== Clostridioides difficile tig – Trigger factor ==

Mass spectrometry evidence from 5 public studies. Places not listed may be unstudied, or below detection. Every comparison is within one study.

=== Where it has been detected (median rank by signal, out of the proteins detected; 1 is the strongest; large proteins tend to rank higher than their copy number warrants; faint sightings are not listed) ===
- cultured cells	#91 of 1600 (3 studies, 79 to 150)
- cultured cells (Clostridioides difficile with Agathobacter rectalis)	#110 of 1700 (1 study)
- spores	#300 of 1100 (1 study)

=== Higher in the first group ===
- co-culture with Agathobacter rectalis vs mono-culture [Clostridioides difficile 630 grown anaerobically in mGAM medium]: 1.6× (n=4)

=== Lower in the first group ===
- spores vs vegetative cells [spores of Clostridioides difficile 630 vs vegetative cells of Clostridioides difficile 630 grown in culture]: 1.8× (n=3)